**GTF3C4, General transcription factor 3C polypeptide 4 in Homo sapiens [Q9UKN8] (entries 1 to 219 of 658)**

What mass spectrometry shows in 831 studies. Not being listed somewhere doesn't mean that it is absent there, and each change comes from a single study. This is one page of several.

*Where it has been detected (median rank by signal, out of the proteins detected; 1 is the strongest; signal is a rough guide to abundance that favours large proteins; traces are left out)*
* naive pluripotent stem cells; rank 330 of 4300 (1 study)
* D283 Med cells; rank 640 of 9600 (1 study)
* cervical squamous cell carcinoma cells; rank 720 of 6300 (1 study)
* embryoid bodies; rank 830 of 7200 (1 study)
* MDA-MB-231-LM2 cells; rank 740 of 5600 (1 study)
* GSC456 glioblastoma stem cells; rank 840 of 7000 (1 study)
* NCI-H660 cells; rank 1000 of 9500 (1 study)
* mammary xenograft tumor (Homo sapiens with Mus musculus); rank 970 of 8100 (1 study)
* OECM-1 cells; rank 910 of 6700 (1 study)
* MEL202 R625G-DEG cells; rank 1000 of 7900 (1 study)
* iPSC-derived neural cells; rank 1000 of 8300 (1 study)
* embryonic stem cells; rank 980 of 7200 (5 studies, 720 to 2600)
* HCCLM3 cells; rank 910 of 5800 (1 study)
* JJN-3 cells; rank 1100 of 8400 (1 study)
* osteosarcoma cells; rank 1000 of 7100 (1 study)
* SNU-C5 cells (Homo sapiens with Escherichia coli); rank 1200 of 9100 (1 study)
* NCI-H929 cells; rank 1100 of 8500 (1 study)
* iPSC-derived midbrain progenitor cells; rank 1000 of 6700 (1 study)
* MCF7 and T47D cells; rank 1100 of 7400 (1 study)
* SNU-C5 cells; rank 1200 of 8000 (1 study)
* fibroblasts (Homo sapiens with Human betaherpesvirus 5); rank 1100 of 6900 (1 study)
* KBM-7 cells; rank 1200 of 7500 (1 study)
* A549 cells (Homo sapiens with Simian adenovirus Y25 with Severe acute respiratory syndrome coronavirus 2); rank 1100 of 6400 (1 study)
* cultured breast cell line; rank 1200 of 6900 (1 study)
* iPSC-derived neuronal cells; rank 1200 of 7600 (1 study)
* LM2 cells; rank 1200 of 7400 (1 study)
* OCI-Ly1 cells; rank 1300 of 7900 (1 study)
* PNT1A cells; rank 1000 of 5300 (1 study)
* HCT-15 cells; rank 1000 of 5400 (1 study)
* RKO cells; rank 1100 of 5200 (9 studies, middle half 820 to 1300)
* NLF cells; rank 870 of 3600 (1 study)
* urothelial cells; rank 1300 of 7500 (1 study)
* A549 cells (Homo sapiens with Human adenovirus C serotype 5); rank 1100 of 5600 (1 study)
* CHME3 cells; rank 920 of 3800 (1 study)
* 293T cells (Homo sapiens with Severe acute respiratory syndrome coronavirus 2); rank 1300 of 7600 (1 study)
* urothelial cells (Homo sapiens with BK polyomavirus); rank 1300 of 7500 (1 study)
* NALM-6 cells; rank 1400 of 8100 (1 study)
* NBL-S cells; rank 970 of 3900 (1 study)
* OVCAR-8 cells; rank 1200 of 6000 (3 studies, 910 to 3100)
* Hep3B2.1-7 cells; rank 1300 of 6600 (1 study)
* renal proximal tubular epithelial cells (Homo sapiens with BK polyomavirus); rank 1400 of 7500 (1 study)
* PSN1 cells; rank 1500 of 8900 (1 study)
* SK-N-BE(2) cells (Homo sapiens with Human alphaherpesvirus 3); rank 1200 of 5600 (1 study)
* VM-Cub-1 cells; rank 780 of 2400 (1 study)
* KYSE-270 cells; rank 1500 of 8300 (1 study)
* SNU-423 cells; rank 1300 of 6600 (1 study)
* K029A cells; rank 1300 of 6600 (1 study)
* renal proximal tubular epithelial cells; rank 1400 of 7500 (1 study)
* giant cell tumor of bone cells; rank 1400 of 7000 (1 study)
* TEX cells; rank 1400 of 6800 (1 study)
* cultured cancer cells; rank 1500 of 8300 (1 study)
* neural progenitor cells; rank 1400 of 7300 (3 studies, 62 to 2000)
* HBLAK cells; rank 830 of 2400 (1 study)
* 1411H cells; rank 770 of 2100 (1 study)
* RH36 cells; rank 1100 of 4300 (1 study)
* medulloblastoma; rank 1500 of 7700 (2 studies)
* NCI-H1568 cells; rank 1500 of 7200 (1 study)
* medulloblastoma tumor; rank 1600 of 8300 (1 study)
* BT-20 cells; rank 1600 of 8100 (1 study)
* 1321N1 cells; rank 1800 of 11000 (1 study)
* SW1710 cells; rank 890 of 2500 (1 study)
* NIH:OVCAR-3 cells; rank 1200 of 4900 (1 study)
* A2780 cells; rank 1500 of 7300 (3 studies, 1500 to 2200)
* A673 cells; rank 1400 of 5900 (2 studies)
* Huh7 cells (Homo sapiens with SARS coronavirus); rank 1500 of 6500 (1 study)
* glioma stem cells; rank 1500 of 7000 (3 studies, 870 to 1900)
* pluripotent stem cells; rank 1400 of 5600 (1 study)
* SK-N-BE(2) cells; rank 1500 of 6600 (2 studies, 1000 to 2000)
* SW1463 cells; rank 1700 of 8600 (1 study)
* stem cell-derived cerebral organoids; rank 1400 of 5600 (1 study)
* NB1 cells; rank 1700 of 8300 (2 studies, 1000 to 2400)
* 293T cells; rank 1400 of 5400 (2 studies, 1300 to 1500)
* NT2-D1 cells; rank 1300 of 4800 (1 study)
* UM-UC-3 cells; rank 1200 of 4100 (2 studies, 930 to 1500)
* HEK293T cells (Homo sapiens with Severe acute respiratory syndrome coronavirus 2); rank 1400 of 5200 (1 study)
* RD cells; rank 1700 of 7700 (2 studies, 1000 to 2400)
* RC-K8 cells; rank 1700 of 7800 (1 study)
* SH-SY5Y cells; rank 1700 of 7500 (13 studies, middle half 1300 to 2200)
* WaGa cells (Homo sapiens with Merkel cell polyomavirus); rank 1300 of 4200 (1 study)
* prostate tumor orthograft (Homo sapiens with Mus musculus); rank 1100 of 3000 (1 study)
* A549-hACE2 cells (Homo sapiens with Severe acute respiratory syndrome coronavirus 2); rank 1600 of 6700 (1 study)
* neuroblastoma cells; rank 1000 of 2700 (2 studies, 970 to 1100)
* T-ALL cells; rank 1700 of 7500 (1 study)
* HD-MB03 cells; rank 1300 of 4300 (2 studies, 1200 to 1400)
* cardiac organoids; rank 1500 of 5200 (2 studies, 360 to 2500)
* induced pluripotent stem cells; rank 1700 of 7500 (16 studies, middle half 1500 to 2000)
* Merkel cell carcinoma xenograft tumor (Homo sapiens with Mus musculus); rank 2100 of 11000 (1 study)
* LS1034 cells; rank 1800 of 7900 (1 study)
* pancreatic cancer cells; rank 1600 of 6300 (3 studies, 1200 to 2900)
* JeKo-1 cells; rank 1500 of 5500 (1 study)
* HAP1 cells; rank 1700 of 7000 (12 studies, middle half 990 to 2100)
* trophectoderm-like cells; rank 1900 of 8600 (1 study)
* MIA PaCa-2 cells; rank 1600 of 6100 (9 studies, middle half 1500 to 2000)
* SEM cells; rank 1800 of 8100 (1 study)
* SKOV3-IP1 cells; rank 1600 of 6300 (1 study)
* A549-hACE2 cells; rank 1700 of 6700 (1 study)
* B cells; rank 1400 of 4900 (2 studies, 980 to 1900)
* U1 cells (Homo sapiens with Human immunodeficiency virus 1); rank 1600 of 6400 (1 study)
* IMR-32 cells; rank 1200 of 3200 (1 study)
* SU.86.86 cells; rank 1900 of 7900 (1 study)
* placenta barrier model; rank 1800 of 7000 (1 study)
* MKL-1 cells (Homo sapiens with Merkel cell polyomavirus); rank 1300 of 3900 (1 study)
* KM12L4a cells; rank 1600 of 5600 (1 study)
* Panc 10.05 cells; rank 1600 of 5500 (1 study)
* ARPE-19 cells; rank 1900 of 8300 (1 study)
* lymphoma cell lines; rank 2000 of 9100 (1 study)
* LS180 cells; rank 2200 of 11000 (1 study)
* NCI-H23 cells; rank 1700 of 6100 (2 studies, 1600 to 1700)
* 22Rv1 cells; rank 1600 of 5600 (6 studies, 1200 to 2800)
* Huh7 cells; rank 1900 of 7500 (8 studies, middle half 1500 to 2500)
* C-28/I2 cells; rank 1300 of 3800 (1 study)
* soleus muscle; rank 1700 of 5800 (1 study)
* DU145 cells; rank 1700 of 6200 (2 studies, 700 to 2700)
* BLM cells; rank 1900 of 7700 (1 study)
* NCI-H1975 cells; rank 2000 of 7900 (1 study)
* SaOS-2 cells; rank 1600 of 5400 (2 studies, 1500 to 1700)
* Ewing sarcoma xenograft tumors (Homo sapiens with Mus musculus); rank 1600 of 5600 (1 study)
* HSMM-C3 cells; rank 1400 of 4100 (1 study)
* SW1990 cells; rank 1900 of 7000 (1 study)
* MEG-01 cells; rank 1900 of 7300 (2 studies, 1200 to 2600)
* MDA-MB-468 cells; rank 1700 of 6200 (4 studies, 900 to 2200)
* LUHMES cells; rank 1500 of 4700 (2 studies, 1300 to 1800)
* SK-BR-3 cells; rank 1700 of 5700 (2 studies, 900 to 2500)
* N/TERT-1 keratinocytes; rank 1900 of 6900 (1 study)
* VCaP cells; rank 1800 of 6300 (2 studies, 1600 to 2000)
* HEK293T cells; rank 1700 of 5600 (38 studies, middle half 1400 to 2100)
* ML-2 cells; rank 1700 of 5800 (1 study)
* Caco-2 cells; rank 1700 of 5200 (5 studies, 1600 to 2300)
* iPSC-derived cardiac cells; rank 1900 of 6800 (1 study)
* HT-29 cells; rank 2000 of 7100 (6 studies, 1500 to 2900)
* brain organoids (Homo sapiens with Oropouche virus); rank 1700 of 5200 (1 study)
* 92-1 cells; rank 1300 of 2900 (1 study)
* Huh7 cells (Homo sapiens with MERS coronavirus); rank 1900 of 6900 (1 study)
* COR-L24 cells; rank 2200 of 8500 (1 study)
* neural stem cells; rank 2200 of 8400 (2 studies, 1900 to 2400)
* QBI-293 cells; rank 2000 of 7000 (1 study)
* ERα-CALUX cells; rank 1600 of 4700 (1 study)
* MDA-MB-435 cells; rank 1100 of 2000 (1 study)
* HL-60 cells; rank 1800 of 5700 (3 studies, 960 to 1800)
* LM3 cells; rank 1700 of 5300 (1 study)
* IGROV1 cells; rank 1700 of 5200 (1 study)
* cancer cell lines; rank 2000 of 6900 (2 studies)
* RT-112 cells; rank 1200 of 2600 (2 studies, 810 to 1600)
* HCT116 cells; rank 1800 of 5600 (30 studies, middle half 1500 to 2000)
* LGG275 astrocytoma cells; rank 1800 of 5300 (1 study)
* SW480 and SW620 cells; rank 1500 of 3700 (1 study)
* B-ALL cells; rank 1000 of 1800 (1 study)
* Calu-3 cells (Homo sapiens with Severe acute respiratory syndrome coronavirus 2); rank 2100 of 7400 (3 studies, 1600 to 3600)
* U937 cells; rank 1900 of 5800 (5 studies, 1200 to 2400)
* BT-474 cells; rank 1900 of 5800 (4 studies, 580 to 2300)
* lentoid bodies; rank 2300 of 8700 (1 study)
* iPSC-derived cardiomyocytes; rank 2000 of 6500 (3 studies, 1400 to 4000)
* iPSC-derived retinal pigment epithelium; rank 2100 of 7600 (1 study)
* HEK293 cells; rank 2000 of 6200 (42 studies, middle half 1400 to 2400)
* Jurkat cells; rank 2000 of 6500 (14 studies, middle half 1600 to 2200)
* fibroblasts; rank 2100 of 7000 (4 studies, 1900 to 3200)
* induced neurons; rank 2000 of 6700 (4 studies, 260 to 2600)
* A375 cells; rank 1900 of 6000 (13 studies, middle half 1800 to 2700)
* A549 cells (Homo sapiens with Influenza A virus); rank 2100 of 7100 (4 studies, 1500 to 2700)
* SUM159PT cells; rank 1900 of 5600 (5 studies, 860 to 3000)
* HK-2 cells (Homo sapiens with Severe acute respiratory syndrome coronavirus 2); rank 1600 of 4300 (1 study)
* mammary epithelial and breast cancer cell lines; rank 1600 of 4300 (1 study)
* SK-MEL-147 cells; rank 2200 of 8000 (1 study)
* Flp-In 293 cells; rank 2200 of 7700 (1 study)
* ES-2 cells; rank 1700 of 4800 (1 study)
* MCF-7 cells; rank 1800 of 5400 (25 studies, middle half 1300 to 2400)
* BT-549 cells; rank 2100 of 7000 (3 studies, 1300 to 2100)
* midbrain organoids; rank 2000 of 6300 (1 study)
* HT-1080 cells; rank 2000 of 6200 (4 studies, 880 to 2500)
* OVCAR-3 cells; rank 2400 of 8700 (2 studies, 2100 to 2600)
* iPSC-derived cardiomyocyte differentiation culture; rank 1700 of 4400 (1 study)
* DLD-1 cells; rank 1700 of 4600 (7 studies, 130 to 2900)
* Ewing sarcoma cells; rank 2200 of 7300 (1 study)
* T47D cells; rank 1800 of 5200 (6 studies, 610 to 2500)
* prostate cancer cells; rank 2400 of 8400 (2 studies, 1900 to 2800)
* melanoma; rank 2200 of 7400 (2 studies, 1800 to 2600)
* SCaBER cells; rank 1900 of 5400 (1 study)
* HFFF-TERT fibroblasts (Homo sapiens with human cytomegalovirus); rank 2000 of 5800 (1 study)
* LNCaP AI cells; rank 2100 of 6700 (1 study)
* A-498 cells; rank 1900 of 5300 (2 studies, 1500 to 2300)
* 1BR3-hTERT cells; rank 2200 of 7400 (1 study)
* Huh7 cells (Homo sapiens with Severe acute respiratory syndrome coronavirus 2); rank 2000 of 5900 (2 studies, 1500 to 2500)
* bone marrow plasma cells; rank 2000 of 5900 (1 study)
* peripheral blood leukemia cells; rank 1900 of 5600 (3 studies, 1800 to 2200)
* SK-MEL-28 cells; rank 2700 of 11000 (1 study)
* CD34+ hematopoietic stem/progenitor cells; rank 2200 of 7000 (1 study)
* cerebral organoids; rank 2100 of 6500 (6 studies, 1500 to 3900)
* hESC-derived organoids; rank 2200 of 7200 (1 study)
* gastric cancer cell lines; rank 2300 of 7500 (1 study)
* SW480 cells; rank 2200 of 6900 (7 studies, 1300 to 3000)
* H4 cells; rank 1900 of 5100 (1 study)
* fibroblasts (Homo sapiens with Murine respirovirus); rank 2200 of 7300 (1 study)
* umbilical vein endothelial cells; rank 1900 of 5400 (3 studies, 130 to 3700)
* peripheral blood AML blasts; rank 2000 of 5500 (1 study)
* MAST109 cells; rank 2500 of 8700 (1 study)
* KM12 cells; rank 2000 of 5500 (2 studies, 1900 to 2000)
* T-REx-293 cells; rank 2200 of 7100 (2 studies, 1700 to 2700)
* A549 cells (Homo sapiens with Influenza B virus); rank 2000 of 5300 (1 study)
* neural stem cell spheroids; rank 1400 of 2600 (1 study)
* Ramos cells; rank 2200 of 6600 (3 studies, 2000 to 2500)
* HEK293 Flp-In cells; rank 2500 of 8400 (1 study)
* Flp-In T-REx 293 cells; rank 2500 of 8300 (1 study)
* LOUCY cells; rank 1600 of 3600 (1 study)
* MOLT-4 cells; rank 2000 of 5600 (2 studies, 1800 to 2300)
* HMC3 cells; rank 2400 of 8100 (2 studies, 1400 to 3500)
* KG-1 cells; rank 2100 of 6000 (1 study)
* RMG-1 cells; rank 1400 of 2500 (1 study)
* MO3.13 cells; rank 1300 of 2400 (2 studies, 910 to 1800)
* H9 embryonic stem cells; rank 1900 of 4600 (1 study)
* double-positive cells; rank 2100 of 5800 (1 study)
* BE(2)-C cells; rank 2000 of 5400 (2 studies, 1800 to 2200)
* HMy2.C1R cells; rank 2400 of 7700 (1 study)
* A431 cells; rank 2500 of 8000 (2 studies, 2100 to 2900)
* urothelial tumoroids; rank 1700 of 3800 (1 study)
* OV81.2 cells; rank 2300 of 7200 (1 study)
* ovarian clear cell carcinoma cells; rank 2200 of 6100 (1 study)
* U2OS cells; rank 2000 of 5400 (17 studies, middle half 1600 to 2300)
* PeTa cells; rank 1700 of 3700 (1 study)
* neurons; rank 2100 of 5800 (1 study)